== HCLS1 binding protein 3 (HS1BP3) in Chlorocebus sabaeus ==

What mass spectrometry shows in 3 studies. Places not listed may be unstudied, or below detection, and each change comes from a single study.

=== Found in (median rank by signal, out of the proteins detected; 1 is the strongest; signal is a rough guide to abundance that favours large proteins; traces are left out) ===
* Vero E6 cells (Chlorocebus sabaeus with Severe acute respiratory syndrome coronavirus 2); no. 2700 of 5300 (2 studies, 1600 to 3700)
* COS-7 cells; no. 3800 of 7900 (1 study)
* Vero E6 cells; no. 3700 of 6100 (1 study)